SARS-CoV-2 infection versus mock in human 293T cells at 24 h

Human 293T cells, described in the study as the 293FT derivative, were infected with a Swedish clinical isolate of SARS-CoV-2 or mock-infected, and whole-cell proteomes were compared 24 hours later. Proteins were quantified with isobaric TMTpro tags against human and SARS-CoV-2 sequences.

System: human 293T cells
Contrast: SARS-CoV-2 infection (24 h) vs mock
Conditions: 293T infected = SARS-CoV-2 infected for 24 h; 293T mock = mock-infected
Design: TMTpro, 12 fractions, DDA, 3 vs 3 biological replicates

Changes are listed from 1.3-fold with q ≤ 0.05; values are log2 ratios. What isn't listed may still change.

Of 7595 proteins tested, 7 were higher and none lower in “293T infected” than in “293T mock”.

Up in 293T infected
Nucleoprotein (N): +2.7; Membrane protein (M): +2.4; ORF7a protein (7a): +2.2; ORF3a protein (3a): +1.8; ORF9b protein (9b): +1.7; Spike glycoprotein (S): +1.6; Replicase polyprotein 1ab (rep): +0.6.

The proteins that rise are viral: nucleocapsid, membrane protein, ORF7a, ORF3a, ORF9b, spike and the replicase polyprotein. Isobaric tagging compresses ratios, so the true increase in viral proteins is likely larger than the fold changes suggest. The three replicates per condition are technical repeats of the LC-MS/MS assay, not independent infections.